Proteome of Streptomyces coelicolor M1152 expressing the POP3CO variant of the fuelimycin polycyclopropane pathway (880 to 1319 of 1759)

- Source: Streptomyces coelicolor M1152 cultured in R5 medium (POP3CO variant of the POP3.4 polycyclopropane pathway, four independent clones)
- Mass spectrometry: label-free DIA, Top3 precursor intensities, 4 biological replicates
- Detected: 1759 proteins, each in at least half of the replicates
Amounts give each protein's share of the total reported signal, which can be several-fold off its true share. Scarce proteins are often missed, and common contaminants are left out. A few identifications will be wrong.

880. SCO4687 Uncharacterized protein  150 ppm
881. SCO2440 Putative transcriptional regulator  150 ppm
882. argH Argininosuccinate lyase  150 ppm
883. SCO3151 Uncharacterized protein  150 ppm
884. SCO1871 Putative aldehyde dehydrogenase  140 ppm
885. SCO3582 Putative secreted protein  140 ppm
886. SCO6623 Putative ATP/GTP binding protein  140 ppm
887. SCO3116 Uncharacterized protein  140 ppm
888. SCO6011 Probable ABC-type transmembrane transport protein  140 ppm
889. SCO3401 Putative hydroxymethyldihydropteridine pyrophosphokinase  140 ppm
890. SCO1289 Putative gntR-family regulatory protein  140 ppm
891. SCO4830 Putative glycine betaine ABC transport system ATP-binding protein  140 ppm
892. SCO3486 Putative aldehyde dehydrogenase  140 ppm
893. SCO6076 Putative dipeptidase  140 ppm
894. rsmI Ribosomal RNA small subunit methyltransferase I  140 ppm
895. SCO5533 Uncharacterized protein  140 ppm
896. efp Elongation factor P  140 ppm
897. glnE Glutamate-ammonia-ligase adenylyltransferase  140 ppm
898. SCO4158 Uncharacterized HTH-type transcriptional regulator SCO4158  140 ppm
899. SCO4253 Uncharacterized protein  140 ppm
900. SCO3917 Uncharacterized protein  140 ppm
901. SCO3028 Phosphomannomutase  140 ppm
902. SCO2157 Putative aminotransferase  140 ppm
903. SCO5539 Uncharacterized protein  140 ppm, seen in 3 of 4
904. rsmG Ribosomal RNA small subunit methyltransferase G  140 ppm
905. SCO3007 Uncharacterized protein  140 ppm
906. SCO2947 Uncharacterized protein  140 ppm
907. SCO2197 Putative integral membrane protein  140 ppm
908. SCO2219 Uncharacterized protein  140 ppm
909. SCO4439 Putative D-alanyl-D-alanine carboxypeptidase  130 ppm
910. SCO5552 Putative regulator  130 ppm
911. pgl 6-phosphogluconolactonase  130 ppm
912. SCO5725 Uncharacterized protein  130 ppm
913. SCO2285 Putative oxidoreductase  130 ppm
914. nuoB1 NADH-quinone oxidoreductase subunit B 1  130 ppm
915. SCO1229 Putative reductase  130 ppm
916. SCO3974 Uncharacterized protein  130 ppm
917. SCO6004 Putative secreted ATP/GTP binding protein  130 ppm
918. SCO0242 Uncharacterized protein  130 ppm
919. miaB tRNA-2-methylthio-N(6)-dimethylallyladenosine synthase  130 ppm
920. uppS1 Isoprenyl transferase 1  130 ppm
921. SCO2439 Putative calcium-binding protein  130 ppm
922. pksC Serine/threonine-protein kinase PksC  130 ppm
923. SCO1210 Putative transcriptional regulatory protein  130 ppm
924. murB UDP-N-acetylenolpyruvoylglucosamine reductase  130 ppm
925. SCO5540 Putative membrane protein SC1C2.21c  130 ppm
926. SCO4636 UPF0336 protein SCO4636  130 ppm
927. SCO2758 Beta-N-acetylhexosaminidase  130 ppm
928. SCO0260 Uncharacterized protein  130 ppm
929. SCO4915 Putative integral membrane protein  130 ppm
930. SCO2561 Putative long-chain fatty-acid CoA ligase  130 ppm
931. SCO6061 Putative oxidoreductase  130 ppm
932. SCO3833 Putative transcriptional regulator  130 ppm
933. SCO4474 Putative integral membrane protein  130 ppm
934. SCO0408 Probable methyltransferase  130 ppm
935. lipB Octanoyltransferase  130 ppm
936. SCO6627 Uncharacterized protein  130 ppm
937. SCO5185 Putative peptidase  130 ppm
938. SCO6059 Uncharacterized protein  130 ppm
939. cseB Transcriptional regulatory protein CseB  130 ppm
940. SCO1410 Putative GntR-family transcriptional regulator  130 ppm
941. SCO0130 Putative beta-lactamase  130 ppm, seen in 3 of 4
942. SCO6264 Reductase  130 ppm
943. SCO2225 Putative isomerase  130 ppm
944. SCO6758 Putative ABC transporter ATP-binding component  130 ppm
945. SCO3145 Putative secreted protein  120 ppm, seen in 3 of 4
946. rbfA Ribosome-binding factor A  120 ppm
947. SCO2822 Putative decarboxylase  120 ppm, seen in 2 of 4
948. SCO4590 Uncharacterized protein  120 ppm
949. SCO2855 Uncharacterized protein  120 ppm
950. SCO2524 Uncharacterized protein  120 ppm
951. thiG Thiazole synthase  120 ppm
952. SCO5200 Putative membrane protein  120 ppm
953. SCO4067 DNA polymerase III subunit gamma  120 ppm
954. SCO5478 Oligopeptide transport system integral membrane protein  120 ppm
955. SCO7173 Putative transcriptional regulator  120 ppm
956. SCO2182 Putative gntR-family transcriptional regulator  120 ppm
957. SCO5747 Putative regulatory protein  120 ppm
958. dapB 4-hydroxy-tetrahydrodipicolinate reductase  120 ppm
959. SCO1759 Putative transferase  120 ppm
960. SCO6052 Putative membrane protein  120 ppm
961. rpoZ DNA-directed RNA polymerase subunit omega  120 ppm
962. SCO5513 Acetolactate synthase small subunit  120 ppm
963. SCO1390 Putative PTS system sugar phosphotransferase component IIA  120 ppm
964. SCO1080 Uncharacterized protein  120 ppm
965. mfd Transcription-repair-coupling factor  120 ppm
966. mshD Mycothiol acetyltransferase  120 ppm
967. SCO3676 Putative integral membrane protein  120 ppm
968. SCO0276 Putative oxidoreductase  120 ppm
969. SCO4118 Putative tetR-family transcriptional regulator  120 ppm
970. SCO5136 Putative aminotransferase  120 ppm
971. SCO6834 Thioredoxin reductase  120 ppm
972. rimO Ribosomal protein S12 methylthiotransferase RimO  120 ppm
973. SCO5006 Putative septum site-determining protein  120 ppm
974. SCO2920 Putative secreted protease  120 ppm
975. SCO3115 Uncharacterized protein  120 ppm
976. SCO2136 Putative secreted protein  120 ppm, seen in 3 of 4
977. SCO2386 Uncharacterized protein  120 ppm
978. SCO1836 Putative stress-like protein  110 ppm, seen in 3 of 4
979. SCO5203 Uncharacterized protein  110 ppm
980. SCO7470 Putative phenylacetic acid degradation protein PaaI  110 ppm, seen in 3 of 4
981. SCO3100 Uncharacterized protein  110 ppm
982. SCO5143 DNA-3-methyladenine glycosylase I  110 ppm
983. SCO5101 Uncharacterized protein  110 ppm, seen in 3 of 4
984. SCO1907 Uncharacterized protein  110 ppm
985. SCO2893 Uncharacterized protein  110 ppm
986. SCO7481 Uncharacterized protein  110 ppm, seen in 3 of 4
987. thrB Homoserine kinase  110 ppm
988. SCO6266 ScbA protein  110 ppm
989. pdxT Pyridoxal 5'-phosphate synthase subunit PdxT  110 ppm
990. SCO3025 Mannose-6-phosphate isomerase  110 ppm
991. SCO6966 Putative lipase  110 ppm
992. SCO0168 Possible regulator protein  110 ppm, seen in 3 of 4
993. pyrB Aspartate carbamoyltransferase  110 ppm
994. SCO6197 Putative secreted protein  110 ppm
995. SCO4577 Putative helicase  110 ppm
996. SCO5329 Uncharacterized protein  110 ppm
997. SCO5292 Putative ATP/GTP-binding protein  110 ppm
998. SCO5170 Putative tetR-family transcriptional regulator  110 ppm
999. rpmG2 50S ribosomal protein L33 2  110 ppm
1000. SCO1521 Probable transcriptional regulatory protein SCO1521  110 ppm
1001. SCO7366 Uncharacterized protein  110 ppm
1002. SCO1545 Putative acetyltransferase  110 ppm
1003. SCO3093 Putative hydrolase  110 ppm
1004. SCO4885 Putative lipoprotein  110 ppm
1005. SCO4926 Propionyl-CoA carboxylase complex B subunit  110 ppm
1006. SCO2125 Uncharacterized protein  110 ppm
1007. SCO4916 Putative phosphomannomutase  110 ppm
1008. nadB L-aspartate oxidase  110 ppm
1009. SCO1855 Putative precorrin-4 C11-methyltransferase  110 ppm
1010. SCO1112 Putative oxidoreductase  110 ppm
1011. add2 Adenosine deaminase 2  110 ppm
1012. SCO0992 Putative cysteine synthase  110 ppm, seen in 3 of 4
1013. SCO4164 Sulfurtransferase  110 ppm
1014. SCO3651 Uncharacterized protein  110 ppm
1015. sepF2 Cell division protein SepF 2  110 ppm
1016. SCO2394 Putative secreted protein  110 ppm, seen in 3 of 4
1017. SCO3008 Putative two-component system response regulator  110 ppm
1018. SCO4039 Uncharacterized protein  110 ppm
1019. SCO3896 Putative RNA nucleotidyltransferase  110 ppm
1020. SCO3731 Cold-shock protein  110 ppm
1021. SCO4371 Uncharacterized protein  110 ppm
1022. SCO1423 Putative glycosyl transferase  110 ppm
1023. SCO5464 SCO5464 protein  110 ppm
1024. mtnA Methylthioribose-1-phosphate isomerase  110 ppm
1025. SCO7466 Putative ATP/GTP-binding protein  100 ppm
1026. jag  100 ppm
1027. SCO5798 Putative secreted protein  100 ppm
1028. SCO1964 Putative export associated protein  100 ppm
1029. SCO5491 Uncharacterized protein  100 ppm
1030. SCO1917 Uncharacterized protein  100 ppm
1031. SCO6474 Putative transcriptional regulator  100 ppm
1032. SCO2073 Putative ribosomal large subunit pseudouridine synthase  100 ppm
1033. SCO5028 Putative ATP-binding protein  100 ppm
1034. SCO6476 Uncharacterized protein  100 ppm, seen in 3 of 4
1035. SCO1366 Uncharacterized protein  100 ppm
1036. SCO4196 Putative organophosphate acid anhydrase  100 ppm
1037. nuoI1 NADH-quinone oxidoreductase subunit I 1  100 ppm, seen in 3 of 4
1038. greA Transcription elongation factor GreA  100 ppm
1039. SCO1699 Putative transcriptional regulator  100 ppm
1040. SCO3945 Putative cytochrome oxidase subunit I  100 ppm
1041. SCO2107 Putative oxidoreductase  100 ppm
1042. nagB Glucosamine-6-phosphate deaminase  100 ppm
1043. ispD 2-C-methyl-D-erythritol 4-phosphate cytidylyltransferase  100 ppm
1044. SCO7617 Uncharacterized protein  100 ppm
1045. murC UDP-N-acetylmuramate--L-alanine ligase  100 ppm
1046. SCO2806 Putative mutase  100 ppm
1047. pfkA3 ATP-dependent 6-phosphofructokinase 3  100 ppm, seen in 3 of 4
1048. SCO4779 Serine/threonine protein kinase  100 ppm
1049. SCO6814 Putative ABC transport protein ATP-binding component  100 ppm
1050. SCO7143 Putative transcriptional regulator  100 ppm, seen in 3 of 4
1051. SCO5375 Putative secreted protein  99 ppm
1052. SCO4076 Putative LSR2-like protein  99 ppm
1053. SCO3644 Putative lipase/esterase  98 ppm
1054. afsR Regulatory protein AfsR  98 ppm
1055. SCO1554 Nicotinate-nucleotide--dimethylbenzimidazole phosphoribosyltransferase  98 ppm, seen in 3 of 4
1056. SCO1530 Uncharacterized protein  98 ppm
1057. SCO5337 Uncharacterized protein  98 ppm
1058. SCO2404 Putative sugar-binding receptor  98 ppm, seen in 3 of 4
1059. tatA Sec-independent protein translocase protein TatA  98 ppm
1060. coaD Phosphopantetheine adenylyltransferase  98 ppm
1061. SCO1604 Mini-circle uncharacterized 19.1 kDa protein  98 ppm
1062. SCO5979 Putative enoyl-CoA hydratase  97 ppm
1063. SCO0774 Putative cytochrome P450  97 ppm
1064. SCO3275 Putative merR-family transcriptional regulator  97 ppm
1065. SCO0863 Putative integral membrane protein  97 ppm
1066. SCO5267 Uncharacterized protein  96 ppm
1067. SCO1020 Uncharacterized protein  96 ppm
1068. SCO2097 Putative membrane protein  96 ppm, seen in 3 of 4
1069. SCO6478 Uncharacterized protein  96 ppm
1070. SCO0736 Putative secreted protein  95 ppm
1071. SCO4043 Uncharacterized protein  95 ppm
1072. SCO0995 Putative methyltransferase  95 ppm
1073. rimP Ribosome maturation factor RimP  95 ppm
1074. SCO3316 Putative dehydrogenase  94 ppm
1075. SCO6078 Malto-oligosyltrehalose trehalohydrolase  93 ppm
1076. SCO6906 Uncharacterized protein  93 ppm
1077. SCO7233 Putative secreted protein  93 ppm
1078. SCO0259 Putative alcohol dehydrogenase (Zinc-binding)  93 ppm
1079. SCO5312 Uncharacterized protein  92 ppm
1080. SCO6092 Uncharacterized protein  91 ppm
1081. SCO2127 Uncharacterized protein SCO2127  91 ppm
1082. SCO7358 Uncharacterized protein  91 ppm
1083. SCO1620 Glycine betaine transport system permease protein  91 ppm
1084. SCO5983 Putative fatty acid-CoA ligase  91 ppm
1085. SCO1506 Conserved ATP/GTP binding protein  91 ppm
1086. SCO3581 Uncharacterized protein  91 ppm
1087. SCO5264 Uncharacterized protein  90 ppm
1088. xylB Xylulose kinase  90 ppm
1089. rpmD 50S ribosomal protein L30  90 ppm
1090. SCO1133 Putative oxidoreductase, molybdopterin binding subunit  90 ppm
1091. nuoL NADH-quinone oxidoreductase subunit L  90 ppm, seen in 2 of 4
1092. SCO3962 Prephenate dehydratase  90 ppm
1093. SCO0498 Putative peptide monooxygenase  89 ppm
1094. def4 Peptide deformylase 4  89 ppm
1095. SCO2464 Putative ABC transporter  89 ppm
1096. SCO5546 Uncharacterized protein  89 ppm
1097. SCO4829 Putative oxidoreductase  88 ppm
1098. folE GTP cyclohydrolase 1  88 ppm
1099. SCO2138 Uncharacterized protein  88 ppm
1100. SCO3155 Uncharacterized protein  88 ppm
1101. SCO1661 Putative glycerol-3-phosphate dehydrogenase  88 ppm
1102. trpS1 Tryptophan--tRNA ligase 1  87 ppm
1103. ectA L-2,4-diaminobutyric acid acetyltransferase  87 ppm
1104. SCO3075 Putative transcriptional regulator  87 ppm
1105. hemC1 Porphobilinogen deaminase 1  86 ppm
1106. era  86 ppm
1107. pup Prokaryotic ubiquitin-like protein Pup  86 ppm
1108. cya Adenylate cyclase  86 ppm
1109. SCO6134 Putative regulatory protein  85 ppm
1110. SCO7632 Uncharacterized protein  85 ppm
1111. SCO4610 Putative integral membrane protein  85 ppm
1112. hisN Histidinol-phosphatase  85 ppm
1113. SCO7471 Putative phenylacetic acid degradation protein PaaA  85 ppm
1114. SCO2887 Putative membrane protein  84 ppm, seen in 3 of 4
1115. SCO5409 Putative membrane protein  84 ppm
1116. SCO6340 Uncharacterized protein  83 ppm
1117. SCO2338 Putative O-methyltransferase  83 ppm
1118. pyrR Bifunctional protein PyrR  83 ppm
1119. pyrD Dihydroorotate dehydrogenase (quinone)  83 ppm
1120. SCO1851 Cob(I)alamin adenosyltransferase (EC 2.5.1.17)  83 ppm
1121. SCO5490 Uncharacterized protein  83 ppm
1122. SCO2769 Putative acetolactate synthase  83 ppm
1123. pkaA Serine/threonine-protein kinase PkaA  83 ppm
1124. SCO4238 Putative guanyltransferase  83 ppm
1125. SCO1401 Uncharacterized protein  83 ppm
1126. SCO3768 Putative translocase protein  83 ppm
1127. SCO4236 Putative tRNA/rRNA methyltransferase  83 ppm
1128. SCO2693 Putative oxygenase (Putative secreted protein)  83 ppm
1129. SCO2522 Uncharacterized protein  82 ppm
1130. fmt Methionyl-tRNA formyltransferase  82 ppm
1131. lysA Diaminopimelate decarboxylase  82 ppm, seen in 3 of 4
1132. SCO6255 Putative dehydrogenase  81 ppm
1133. SCO1808 Putative phosphoserine phosphatase  81 ppm
1134. SCO7292 Putative threonine dehydratase  81 ppm
1135. mqnD 1,4-dihydroxy-6-naphtoate synthase  81 ppm, seen in 3 of 4
1136. allB Allantoinase  81 ppm
1137. pepE Peptidase E  81 ppm
1138. rnc Ribonuclease 3  80 ppm
1139. SCO1601 Uncharacterized protein  80 ppm
1140. SCO2101 Putative carotenoid dehydrogenase (Putative secreted protein)  80 ppm
1141. SCO3024 Putative transport protein  80 ppm
1142. SCO7112 Putative ECF-family RNA polymerase sigma factor  80 ppm
1143. ppk Polyphosphate kinase  80 ppm
1144. metE 5-methyltetrahydropteroyltriglutamate--homocysteine methyltransferase  80 ppm, seen in 3 of 4
1145. SCO2189 Putative acetyltransferase  80 ppm
1146. SCO0405 Uncharacterized protein  80 ppm
1147. SCO4987 Putative D-amino acid deaminase  80 ppm
1148. SCO5723 Putative regulator, BldB  79 ppm
1149. SCO0803 Putative RNA polymerase sigma factor  79 ppm
1150. SCO2908 Uncharacterized protein  79 ppm
1151. SCO1556 Putative acetyltransferase  79 ppm
1152. SCO5952 Putative membrane protein  79 ppm, seen in 3 of 4
1153. SCO4986 Putative D-aminoacylase  79 ppm, seen in 3 of 4
1154. SCO2682 Putative membrane protein  79 ppm
1155. SCO2206 SCO2206 protein  79 ppm
1156. SCO2005 Uncharacterized protein  78 ppm
1157. SCO5140 Uncharacterized protein  78 ppm
1158. miaA tRNA dimethylallyltransferase  78 ppm
1159. SCO2015 Putative nucleotidase  78 ppm
1160. SCO1701 Putative acyl-CoA dehydrogenase  77 ppm
1161. ispH 4-hydroxy-3-methylbut-2-enyl diphosphate reductase  76 ppm
1162. SCO1816 Uncharacterized protein  76 ppm
1163. SCO2538 Uncharacterized protein  76 ppm
1164. dxs1 1-deoxy-D-xylulose-5-phosphate synthase 1  76 ppm, seen in 3 of 4
1165. secY Protein translocase subunit SecY  76 ppm
1166. dapF Diaminopimelate epimerase  75 ppm
1167. SCO1201 Putative reductase  75 ppm
1168. SCO4539 Uncharacterized protein  75 ppm
1169. SCO6736 Putative metallopeptidase  75 ppm
1170. SCO4156 Putative two-component systen response regulator  75 ppm
1171. SCO7475 Putative phenylacetic acid degradation NADH oxidoreductase PaaE  75 ppm
1172. mshB 1D-myo-inositol 2-acetamido-2-deoxy-alpha-D-glucopyranoside deacetylase  74 ppm
1173. obg  74 ppm
1174. SCO0683 Uncharacterized protein  74 ppm, seen in 2 of 4
1175. SCO2167 Uncharacterized protein  74 ppm, seen in 3 of 4
1176. SCO6754 Putative glycerol dehydrogenase  74 ppm
1177. SCO4890 Thymidine phosphorylase  73 ppm
1178. SCO1920 Uncharacterized protein  73 ppm
1179. argG Argininosuccinate synthase  73 ppm, seen in 3 of 4
1180. ruvB Holliday junction ATP-dependent DNA helicase RuvB  73 ppm
1181. SCO6817 Uncharacterized protein  72 ppm
1182. SCO3619 Nucleoid-associated protein SCO3619  72 ppm, seen in 3 of 4
1183. SCO7299 Putative stress-inducible protein  72 ppm
1184. SCO5396 Putative cellulose-binding protein  72 ppm
1185. SCO4508 Putative cell division-related protein  71 ppm
1186. SCO2103 Methylenetetrahydrofolate reductase  71 ppm
1187. SCO1856 Putative precorrin-6Y C5,15-methyltransferase  71 ppm
1188. SCO2301 Putative GTP cyclohydrolase 1 type 2  71 ppm
1189. SCO4070 Uncharacterized protein  71 ppm, seen in 2 of 4
1190. SCO0645 Putative Zinc-containing dehydrogenase  71 ppm
1191. SCO7653 Hypothetical fusion protein  71 ppm
1192. SCO6975 Putative acetolactate synthase  70 ppm
1193. SCO7016 Putative LacI-family transcriptional regulatory protein  70 ppm, seen in 3 of 4
1194. SCO0392 Putative methyltransferase  70 ppm
1195. nuoF NADH-quinone oxidoreductase subunit F  70 ppm, seen in 3 of 4
1196. SCO5226 Ribonucleoside-diphosphate reductase  70 ppm, seen in 3 of 4
1197. cyc1 Epi-isozizaene synthase  70 ppm
1198. SCO2069 Uncharacterized protein  69 ppm
1199. SCO1960 Putative hydrolase  69 ppm
1200. SCO3053 Putative secreted esterase  69 ppm
1201. SCO1602 Uncharacterized protein  69 ppm, seen in 3 of 4
1202. SCO4122 Putative MarR-family transcriptional regulator  68 ppm, seen in 3 of 4
1203. SCO3111 Putative ABC transport system ATP-binding protein  68 ppm
1204. whiA Sporulation transcription regulator WhiA  68 ppm
1205. SCO2210 Glutamine synthetase  68 ppm, seen in 3 of 4
1206. SCO0245 Putative integral membrane protein  68 ppm
1207. htpX2 Protease HtpX homolog 2  67 ppm
1208. pgi1 Glucose-6-phosphate isomerase 1  67 ppm, seen in 3 of 4
1209. SCO1026 Putative transcriptional regulatory protein  67 ppm
1210. SCO0200 Uncharacterized protein  67 ppm
1211. SCO7730 Uncharacterized protein  67 ppm
1212. SCO1637 Uncharacterized protein  67 ppm
1213. SCO2978 Putative secreted protein  67 ppm, seen in 3 of 4
1214. SCO0584 Putative cytochrome P450  67 ppm
1215. atpI ATP synthase protein I  67 ppm
1216. SCO3841 Uncharacterized protein  67 ppm
1217. fbpC Fe(3+) ions import ATP-binding protein FbpC  67 ppm
1218. lgt1 Prolipoprotein diacylglyceryl transferase 1  66 ppm
1219. tsaD tRNA N6-adenosine threonylcarbamoyltransferase  66 ppm
1220. aroK Shikimate kinase  66 ppm
1221. SCO0676 Putative integral membrane sensor protein  66 ppm
1222. acpS Holo-[acyl-carrier-protein] synthase  66 ppm
1223. SCO4774 Putative glycerol phosphate dehydrogenase  66 ppm, seen in 3 of 4
1224. SCO1209 Putative acyl-CoA dehydrogenase  66 ppm
1225. SCO4917 Purine nucleoside phosphorylase  65 ppm
1226. SCO7464 Uncharacterized protein  65 ppm
1227. SCO5492 Putative oxidoreductase  65 ppm
1228. SCO1557 Lipoprotein  65 ppm
1229. SCO6760 Putative phytoene synthase  65 ppm
1230. SCO5192 Uncharacterized protein  65 ppm, seen in 3 of 4
1231. SCO6540 Putative pterin-4-alpha-carbinolamine dehydratase  64 ppm
1232. SCO5466 Putative hydrolase  64 ppm
1233. SCO2968 Cell division protein FtsX  64 ppm, seen in 3 of 4
1234. SCO1817 Uncharacterized protein  64 ppm
1235. SCO2576 Phosphoglycerate mutase  64 ppm
1236. SCO6109 Putative secreted hydrolase  63 ppm
1237. SCO6862 Uncharacterized protein  63 ppm
1238. SCO5661 Uncharacterized protein  63 ppm
1239. SCO0216 Nitrate reductase alpha chain NarG2  63 ppm
1240. SCO0617 Probable phosphoketolase  63 ppm
1241. SCO5406 Uncharacterized protein  63 ppm
1242. pyrC Dihydroorotase  62 ppm
1243. SCO4472 Putative secreted protein  62 ppm
1244. SCO4230 Putative response regulator  62 ppm
1245. SCO7193 Uncharacterized protein  62 ppm, seen in 3 of 4
1246. SCO0592 Uncharacterized protein  62 ppm
1247. SCO1609 Uncharacterized protein  62 ppm
1248. SCO4403 Putative formyltetrahydrofolate deformylase  61 ppm
1249. SCO3929 Uncharacterized protein  61 ppm
1250. SCO6983 Uncharacterized protein  61 ppm
1251. SCO0357 Probable GntR-family regulator (Putative secreted protein)  61 ppm
1252. fbiB Coenzyme F420:L-glutamate ligase  61 ppm
1253. SCO5197 Uncharacterized protein  61 ppm
1254. SCO5649 Uncharacterized protein  61 ppm
1255. SCO0479 Putative phosphatase SCF76.19c  60 ppm
1256. kynU Kynureninase  60 ppm
1257. SCO0179 Putative zinc-containing dehydrogenase  60 ppm
1258. SCO2525 Uncharacterized protein  60 ppm
1259. hisC Histidinol-phosphate aminotransferase  59 ppm
1260. SCO1443 Putative riboflavin synthase  59 ppm
1261. SCO1509 Possible hydrolase  59 ppm, seen in 3 of 4
1262. SCO6225 Putative secreted protein  59 ppm
1263. SCO6982 Uncharacterized protein  59 ppm
1264. SCO5901 Uncharacterized RNA methyltransferase SCO5901  59 ppm
1265. SCO4739 Putative lipoprotein  59 ppm
1266. SCO7418 Putative cytochrome P450-family protein  59 ppm
1267. SCO3369 Putative large ATP-binding protein  59 ppm, seen in 3 of 4
1268. SCO2600 Uncharacterized protein  59 ppm, seen in 3 of 4
1269. SCO4331 Uncharacterized protein  59 ppm
1270. SCO5651 Uncharacterized protein  59 ppm
1271. SCO5198 Uncharacterized protein  58 ppm, seen in 3 of 4
1272. prfA Peptide chain release factor 1  58 ppm
1273. SCO3326 Putative epimerase  58 ppm, seen in 3 of 4
1274. SCO3049 Putative acyl-CoA hydrolase  58 ppm
1275. SCO1652 Uncharacterized protein  58 ppm
1276. SCO1841 Uncharacterized protein  57 ppm
1277. SCO6948 Uncharacterized protein  57 ppm
1278. SCO0513 Integral membrane protein  57 ppm
1279. SCO1662 Uncharacterized protein  57 ppm
1280. SCO0730 Uncharacterized protein  57 ppm
1281. SCO1987 Uncharacterized protein  57 ppm, seen in 3 of 4
1282. SCO6028 Putative ribonuclease  57 ppm
1283. SCO6292 Putative dihydropicolinate synthase  56 ppm, seen in 3 of 4
1284. SCO7630 Putative isomerase  56 ppm
1285. SCO6057 Putative ATP/GTP-binding integral membrane protein  56 ppm
1286. SCO1895 Probable 5-dehydro-4-deoxyglucarate dehydratase 1  56 ppm
1287. SCO2848 UPF0303 protein SCO2848  56 ppm
1288. SCO7319 Putative oxidoreductase  56 ppm
1289. SCO0727 Uncharacterized protein  55 ppm
1290. SCO6670 Putative glucosidase  55 ppm
1291. SCO6084 Putative DNA polymerase  55 ppm
1292. SCO2940 Putative oxidoreductase  55 ppm
1293. SCO4311 Uncharacterized protein  55 ppm
1294. SCO2080 Uncharacterized protein  55 ppm
1295. SCO2011 Putative branched chain amino acid transport ATP-binding protein  55 ppm
1296. SCO1714 Putative secreted protein  54 ppm
1297. SCO2131 Putative long chain fatty acid CoA ligase  54 ppm
1298. SCO5259 Permease  54 ppm
1299. SCO3664 Putative regulatory protein  53 ppm
1300. SCO5843 Uncharacterized protein  53 ppm
1301. SCO5290 Uncharacterized protein  53 ppm, seen in 3 of 4
1302. SCO1665 Uncharacterized protein  53 ppm
1303. SCO1933 Uncharacterized protein  53 ppm, seen in 3 of 4
1304. SCO2363 Putative ATP/GTP-binding protein  53 ppm, seen in 3 of 4
1305. SCO6312 Transcriptional regulator  53 ppm, seen in 3 of 4
1306. SCO0608 Putative regulatory protein  53 ppm
1307. SCO0208 Pyruvate phosphate dikinase  53 ppm, seen in 3 of 4
1308. SCO5332 Uncharacterized protein  53 ppm
1309. afsK Serine/threonine-protein kinase AfsK  53 ppm
1310. SCO3018 Putative regulatory protein  52 ppm
1311. SCO0395 Putative epimerase/dehydratase  52 ppm, seen in 3 of 4
1312. fusB Elongation factor G 2  52 ppm
1313. SCO2691 Uncharacterized protein  52 ppm, seen in 2 of 4
1314. SCO2960 Putative integral membrane protein  52 ppm, seen in 3 of 4
1315. SCO2444 Putative fatty acid synthase  52 ppm
1316. SCO2754 Uncharacterized protein  52 ppm
1317. SCO4628 Uncharacterized HTH-type transcriptional regulator SCO4628  52 ppm
1318. SCO5241 Uncharacterized protein  52 ppm
1319. SCO2021 Uncharacterized protein  52 ppm